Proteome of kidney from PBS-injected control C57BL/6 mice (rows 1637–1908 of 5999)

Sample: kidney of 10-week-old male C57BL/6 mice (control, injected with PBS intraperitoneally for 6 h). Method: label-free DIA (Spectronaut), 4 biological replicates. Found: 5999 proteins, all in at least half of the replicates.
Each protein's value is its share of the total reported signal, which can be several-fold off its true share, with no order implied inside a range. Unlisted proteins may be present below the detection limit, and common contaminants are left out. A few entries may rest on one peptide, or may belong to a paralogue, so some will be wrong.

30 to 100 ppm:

| gene | protein name |
| --- | --- |
| Abcb1b | ATP-dependent translocase ABCB1 |
| Abcb7 | Iron-sulfur clusters transporter ABCB7, mitochondrial |
| Abce1 | ATP-binding cassette sub-family E member 1 |
| Acss3 | Acyl-CoA synthetase short-chain family member 3, mitochondrial |
| Adam10 | Disintegrin and metalloproteinase domain-containing protein 10 |
| Adprs | ADP-ribosylhydrolase ARH3 |
| Ago2 | Protein argonaute-2 |
| Aimp1 | Aminoacyl tRNA synthase complex-interacting multifunctional protein 1 |
| Akr1c13 | Aldo-keto reductase family 1 member C13 |
| Aldoc | Fructose-bisphosphate aldolase C |
| Alg5 | Dolichyl-phosphate beta-glucosyltransferase |
| Ambp | Protein AMBP |
| Ap3d1 | AP-3 complex subunit delta-1 |
| Apip | Methylthioribulose-1-phosphate dehydratase |
| Apob | Apolipoprotein B-100 |
| Apoc3 | Apolipoprotein C-III |
| Appl1 | DCC-interacting protein 13-alpha |
| Aprt | Adenine phosphoribosyltransferase |
| Arhgef15 | Rho guanine nucleotide exchange factor 15 |
| Arl2 | ADP-ribosylation factor-like protein 2 |
| Atg3 | Ubiquitin-like-conjugating enzyme ATG3 |
| Atl3 | Atlastin-3 |
| Atp6ap1 | V-type proton ATPase subunit S1 |
| Bag6 | Large proline-rich protein BAG6 |
| Brcc3dc | Lys-63-specific deubiquitinase BRCC36-like |
| Btd | Biotinidase |
| Bub3 | Mitotic checkpoint protein BUB3 |
| Ca12 | Carbonic anhydrase 12 |
| Cab39l | Calcium-binding protein 39-like |
| Camk2d | Calcium/calmodulin-dependent protein kinase type II subunit delta |
| Cd5l | CD5 antigen-like |
| Cdhr2 | Cadherin-related family member 2 |
| Cfb | Complement factor B |
| Cfi | Complement factor I |
| Cgnl1 | Cingulin-like protein 1 |
| Clcnkb | Chloride channel protein ClC-Kb |
| Cldn10 | Claudin-10 |
| Clptm1 | Putative lipid scramblase CLPTM1 |
| Cmtm4 | CKLF-like MARVEL transmembrane domain-containing protein 4 |
| Cops5 | COP9 signalosome complex subunit 5 |
| Cops6 | COP9 signalosome complex subunit 6 |
| Coq7 | NADPH-dependent 3-demethoxyubiquinone 3-hydroxylase, mitochondrial |
| Coro7 | Coronin-7 |
| Cox7a2l | Cytochrome c oxidase subunit 7A2-like, mitochondrial |
| Cpox | Oxygen-dependent coproporphyrinogen-III oxidase, mitochondrial |
| Cpped1 | Serine/threonine-protein phosphatase CPPED1 |
| Crkl | Crk-like protein |
| Ctbp1 | C-terminal-binding protein 1 |
| Ctps2 | CTP synthase 2 |
| Ctsc | Dipeptidyl peptidase 1 |
| Cutc | Copper homeostasis protein cutC homolog |
| Cyfip1 | Cytoplasmic FMR1-interacting protein 1 |
| Cygb | Cytoglobin |
| Cyp2d9 | Cytochrome P450 2D9 |
| Dapk3 | Death-associated protein kinase 3 |
| Dctn1 | Dynactin subunit 1 |
| Ddah2 | Putative hydrolase DDAH2 |
| Ddx46 | Probable ATP-dependent RNA helicase DDX46 |
| Dnaja1 | DnaJ homolog subfamily A member 1 |
| Dnajb11 | DnaJ homolog subfamily B member 11 |
| Dnajb6 | DnaJ homolog subfamily B member 6 |
| Dnase1 | Deoxyribonuclease-1 |
| Dpyd | Dihydropyrimidine dehydrogenase [NADP(+)] |
| Drg2 | Developmentally-regulated GTP-binding protein 2 |
| Dynlt3 | Dynein light chain Tctex-type 3 |
| Eefsec | Selenocysteine-specific elongation factor |
| Egf | Pro-epidermal growth factor |
| Ehd2 | EH domain-containing protein 2 |
| Eif1 | Eukaryotic translation initiation factor 1 |
| Eif3j1/Eif3j2 | Eukaryotic translation initiation factor 3 subunit J-A |
| Eif4g2 | Eukaryotic translation initiation factor 4 gamma 2 |
| Emc4 | ER membrane protein complex subunit 4 |
| Emc7 | Endoplasmic reticulum membrane protein complex subunit 7 |
| Epb41l5 | Band 4.1-like protein 5 |
| Erap1 | Endoplasmic reticulum aminopeptidase 1 |
| Ermp1 | Endoplasmic reticulum metallopeptidase 1 |
| Erp44 | Endoplasmic reticulum resident protein 44 |
| Esyt1 | Extended synaptotagmin-1 |
| Fbln1 | Fibulin-1 |
| Fech | Ferrochelatase, mitochondrial |
| Fetub | Fetuin-B |
| Flot1 | Flotillin-1 |
| Fn3krp | Ketosamine-3-kinase |
| Galc | Galactocerebrosidase |
| Galk2 | N-acetylgalactosamine kinase |
| Galt | Galactose-1-phosphate uridylyltransferase |
| Gatd1 | Glutamine amidotransferase-like class 1 domain-containing protein 1 |
| Gda | Guanine deaminase |
| Gfus | GDP-L-fucose synthase |
| Glb1l | Beta-galactosidase-1-like protein |
| Gm4952 | Glycine N-acyltransferase-like protein |
| Gmppb | Mannose-1-phosphate guanylyltransferase catalytic subunit beta |
| Gns | N-acetylglucosamine-6-sulfatase |
| Gpt | Alanine aminotransferase 1 |
| H3-5/H3c1/H3c2/… | Histone H3.3C |
| Hacd3 | Very-long-chain (3R)-3-hydroxyacyl-CoA dehydratase 3 |
| Hbb-b2 | Hemoglobin subunit beta-2 |
| Hdac1 | Histone deacetylase 1 |
| Hdac6 | Protein deacetylase HDAC6 |
| Hdhd3 | Haloacid dehalogenase-like hydrolase domain-containing protein 3 |
| Hgsnat | Heparan-alpha-glucosaminide N-acetyltransferase |
| Hnmt | Histamine N-methyltransferase |
| Hnrnph1 | Heterogeneous nuclear ribonucleoprotein H |
| Hnrnph2 | Heterogeneous nuclear ribonucleoprotein H2 |
| Hpca | Neuron-specific calcium-binding protein hippocalcin |
| Ilf2 | Interleukin enhancer-binding factor 2 |
| Ilf3 | Interleukin enhancer-binding factor 3 |
| Ipo5 | Importin-5 |
| Isyna1 | Inositol-3-phosphate synthase 1 |
| Itgb8 | Integrin beta-8 |
| Itpr1 | Inositol 1,4,5-trisphosphate-gated calcium channel ITPR1 |
| Iyd | Iodotyrosine deiodinase 1 |
| Jup | Junction plakoglobin |
| Khdrbs1 | KH domain-containing, RNA-binding, signal transduction-associated protein 1 |
| Klc4 | Kinesin light chain 4 |
| Klhdc7a | Kelch domain-containing protein 7A |
| L3hypdh | Trans-L-3-hydroxyproline dehydratase |
| Lamtor2 | Ragulator complex protein LAMTOR2 |
| Lclat1 | Lysocardiolipin acyltransferase 1 |
| Llgl2 | LLGL scribble cell polarity complex component 2 |
| Macroh2a2 | Core histone macro-H2A.2 |
| Manba | Beta-mannosidase |
| Mapk3 | Mitogen-activated protein kinase 3 |
| Mat2b | Methionine adenosyltransferase 2 subunit beta |
| Mcts1 | Malignant T-cell-amplified sequence 1 |
| Mdp1 | Magnesium-dependent phosphatase 1 |
| Mgll | Monoglyceride lipase |
| Mgst1 | Microsomal glutathione S-transferase 1 |
| Mmaa | Methylmalonic aciduria type A homolog, mitochondrial |
| Mob2 | MOB kinase activator 2 |
| Mrpl13 | Large ribosomal subunit protein uL13m |
| Mrpl15 | Large ribosomal subunit protein uL15m |
| Mrpl19 | Large ribosomal subunit protein bL19m |
| Mrpl37 | Large ribosomal subunit protein mL37 |
| Mrpl4 | Large ribosomal subunit protein uL4m |
| Mrps18b | Small ribosomal subunit protein mS40 |
| Mrps27 | Small ribosomal subunit protein mS27 |
| Mrps30 | Large ribosomal subunit protein mL65 |
| Mrps33 | Small ribosomal subunit protein mS33 |
| Msrb2 | Methionine-R-sulfoxide reductase B2, mitochondrial |
| Mtatp6 | ATP synthase F(0) complex subunit a |
| Mtfp1 | Mitochondrial fission process protein 1 |
| Mtor | Serine/threonine-protein kinase mTOR |
| Mybbp1a | Myb-binding protein 1A |
| Myh14 | Myosin-14 |
| Naa15 | N-alpha-acetyltransferase 15, NatA auxiliary subunit |
| Nae1 | NEDD8-activating enzyme E1 regulatory subunit |
| Naprt | Nicotinate phosphoribosyltransferase |
| Ncln | BOS complex subunit NCLN |
| Ncstn | Nicastrin |
| Ndufaf2 | NADH dehydrogenase [ubiquinone] 1 alpha subcomplex assembly factor 2 |
| Nfrkb | Nuclear factor related to kappa-B-binding protein |
| Nhlrc2 | NHL repeat-containing protein 2 |
| Nipsnap3b | Protein NipSnap homolog 3B |
| Nop56 | Nucleolar protein 56 |
| Nop58 | Nucleolar protein 58 |
| Nt5c3a | Cytosolic 5'-nucleotidase 3A |
| Nudt3 | Diphosphoinositol polyphosphate phosphohydrolase 1 |
| P01630 | Ig kappa chain V-II region 7S34.1 |
| P18528 | Ig heavy chain V region 6.96 |
| Pcyt1a | Choline-phosphate cytidylyltransferase A |
| Pdap1 | 28 kDa heat- and acid-stable phosphoprotein |
| Pde7a | High affinity 3',5'-cyclic-AMP phosphodiesterase 7A |
| Pex11b | Peroxisomal membrane protein 11B |
| Pfdn1 | Prefoldin subunit 1 |
| Pfdn2 | Prefoldin subunit 2 |
| Pgap1 | GPI inositol-deacylase |
| Phyhd1 | Phytanoyl-CoA dioxygenase domain-containing protein 1 |
| Pitpnb | Phosphatidylinositol transfer protein beta isoform |
| Plaa | Phospholipase A-2-activating protein |
| Pld3 | 5'-3' exonuclease PLD3 |
| Plekha6 | Pleckstrin homology domain-containing family A member 6 |
| Plin3 | Perilipin-3 |
| Plp2 | Proteolipid protein 2 |
| Pnpt1 | Polyribonucleotide nucleotidyltransferase 1, mitochondrial |
| Podxl | Podocalyxin |
| Pon1 | Serum paraoxonase/arylesterase 1 |
| Ppcdc | Phosphopantothenoylcysteine decarboxylase |
| Ppm1h | Protein phosphatase 1H |
| Ppp4c | Serine/threonine-protein phosphatase 4 catalytic subunit |
| Prmt5 | Protein arginine N-methyltransferase 5 |
| Prpf8 | Pre-mRNA-processing-splicing factor 8 |
| Prpsap2 | Phosphoribosyl pyrophosphate synthase-associated protein 2 |
| Prxl2b | Prostamide/prostaglandin F synthase |
| Psen1/Psen2 | Presenilin-1 |
| Psmb4 | Proteasome subunit beta type-4 |
| Ptges2 | Prostaglandin E synthase 2 |
| Ptprk | Receptor-type tyrosine-protein phosphatase kappa |
| Pxn | Paxillin |
| Pycr3 | Pyrroline-5-carboxylate reductase 3 |
| Pyroxd2 | Pyridine nucleotide-disulfide oxidoreductase domain-containing protein 2 |
| Rad23a | UV excision repair protein RAD23 homolog A |
| Rad23b | UV excision repair protein RAD23 homolog B |
| Rbbp7 | Histone-binding protein RBBP7 |
| Rbm14 | RNA-binding protein 14 |
| Rbp1 | Retinol-binding protein 1 |
| Rcc1 | Regulator of chromosome condensation |
| Rdh13 | Retinol dehydrogenase 13 |
| Retsat | All-trans-retinol 13,14-reductase |
| Rgn | Regucalcin |
| Rpl8 | Large ribosomal subunit protein uL2 |
| Rufy1 | RUN and FYVE domain-containing protein 1 |
| Sae1 | SUMO-activating enzyme subunit 1 |
| Safb2 | Scaffold attachment factor B2 |
| Samd9l | Sterile alpha motif domain-containing protein 9-like |
| Sbds | Ribosome maturation protein SBDS |
| Sec23ip | SEC23-interacting protein |
| Sec62 | Translocation protein SEC62 |
| Serinc3 | Serine incorporator 3 |
| Serpina3n | Serine protease inhibitor A3N |
| Serpinf2 | Alpha-2-antiplasmin |
| Serping1 | Plasma protease C1 inhibitor |
| Sf3a1 | Splicing factor 3A subunit 1 |
| Sf3b3 | Splicing factor 3B subunit 3 |
| Sirt2 | NAD-dependent protein deacetylase sirtuin-2 |
| Slc11a2 | Natural resistance-associated macrophage protein 2 |
| Slc12a7 | Solute carrier family 12 member 7 |
| Slc22a1 | Solute carrier family 22 member 1 |
| Slc22a4 | Solute carrier family 22 member 4 |
| Slc22a7 | Solute carrier family 22 member 7 |
| Slc25a35 | Solute carrier family 25 member 35 |
| Slc29a1 | Equilibrative nucleoside transporter 1 |
| Slc44a2 | Choline transporter-like protein 2 |
| Slc6a13 | Sodium- and chloride-dependent GABA transporter 2 |
| Smc1a | Structural maintenance of chromosomes protein 1A |
| Smc3 | Structural maintenance of chromosomes protein 3 |
| Sncg | Gamma-synuclein |
| Snrnp40 | U5 small nuclear ribonucleoprotein 40 kDa protein |
| Snrpa | U1 small nuclear ribonucleoprotein A |
| Snrpa1 | U2 small nuclear ribonucleoprotein A' |
| Snrpd1 | Small nuclear ribonucleoprotein Sm D1 |
| Snx27 | Sorting nexin-27 |
| Spata31f1b/Spata31f1c/Spata31f1d | Spermatogenesis-associated protein 31F1B |
| Spp2 | Secreted phosphoprotein 24 |
| Sptb | Spectrin beta chain, erythrocytic |
| Src | Proto-oncogene tyrosine-protein kinase Src |
| Stat3 | Signal transducer and activator of transcription 3 |
| Stk24 | Serine/threonine-protein kinase 24 |
| Stoml2 | Stomatin-like protein 2, mitochondrial |
| Strap | Serine-threonine kinase receptor-associated protein |
| Stt3b | Dolichyl-diphosphooligosaccharide--protein glycosyltransferase subunit STT3B |
| Syne1 | Nesprin-1 |
| Syngr2 | Synaptogyrin-2 |
| Tbc1d9b | TBC1 domain family member 9B |
| Tbcb | Tubulin-folding cofactor B |
| Tfam | Transcription factor A, mitochondrial |
| Thbs1 | Thrombospondin-1 |
| Thoc5 | THO complex subunit 5 homolog |
| Thop1 | Thimet oligopeptidase |
| Tmem11 | Transmembrane protein 11, mitochondrial |
| Tmem19 | Transmembrane protein 19 |
| Tmem254 | Transmembrane protein 254 |
| Tmlhe | Trimethyllysine dioxygenase, mitochondrial |
| Tmx1 | Thioredoxin-related transmembrane protein 1 |
| Tnc | Tenascin |
| Tns2 | Tensin-2 |
| Tpd52l2 | Tumor protein D54 |
| Tpr | Nucleoprotein TPR |
| Trappc2l | Trafficking protein particle complex subunit 2-like protein |
| Trappc5 | Trafficking protein particle complex subunit 5 |
| Tsfm | Elongation factor Ts, mitochondrial |
| Tspo | Translocator protein |
| Txndc17 | Thioredoxin domain-containing protein 17 |
| Uba3 | NEDD8-activating enzyme E1 catalytic subunit |
| Ubxn1 | UBX domain-containing protein 1 |
| Ufc1 | Ubiquitin-fold modifier-conjugating enzyme 1 |
| Umps | Uridine 5'-monophosphate synthase |
| Wipi2 | WD repeat domain phosphoinositide-interacting protein 2 |
| Xpo7 | Exportin-7 |
| Yars1 | Tyrosine--tRNA ligase, cytoplasmic |
| Yes1 | Tyrosine-protein kinase Yes |
| Ykt6 | Synaptobrevin homolog YKT6 |